**Macaca fascicularis CTSD Cathepsin D**

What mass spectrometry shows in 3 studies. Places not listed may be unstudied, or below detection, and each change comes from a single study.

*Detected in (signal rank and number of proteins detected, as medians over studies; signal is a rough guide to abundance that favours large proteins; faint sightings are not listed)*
  spinal cord: rank 530 of 5200 (1 study)
  cerebral cortex: rank 720 of 5300 (1 study)
  cerebrospinal fluid: rank 290 of 640 (1 study)

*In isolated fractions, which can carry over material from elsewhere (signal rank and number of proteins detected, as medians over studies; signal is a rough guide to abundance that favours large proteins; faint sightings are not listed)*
  cerebral cortex, synaptosomes: rank 38 of 7900 (1 study)